# rpl-27a, Large ribosomal subunit protein uL15, Caenorhabditis elegans

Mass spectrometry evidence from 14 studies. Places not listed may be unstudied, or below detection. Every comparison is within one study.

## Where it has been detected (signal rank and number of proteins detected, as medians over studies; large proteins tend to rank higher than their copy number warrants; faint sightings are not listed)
- whole worm [rank 37 of 1400 (1 study)]
- embryo [rank 52 of 1900 (1 study)]
- L4 larva [rank 51 of 1700 (1 study)]
- whole animal [rank 110 of 4700 (2 studies, 76 to 150)]
- whole organism [rank 150 of 5100 (3 studies, 44 to 880)]
- whole body [rank 110 of 1200 (4 studies, 50 to 560)]
- young adult [rank 570 of 1100 (1 study)]

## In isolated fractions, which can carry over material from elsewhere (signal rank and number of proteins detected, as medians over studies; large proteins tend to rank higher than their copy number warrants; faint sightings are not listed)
- whole animal, polysomes [rank 50 of 2900 (1 study)]
- whole animal, insoluble fraction [rank 100 of 3900 (1 study)]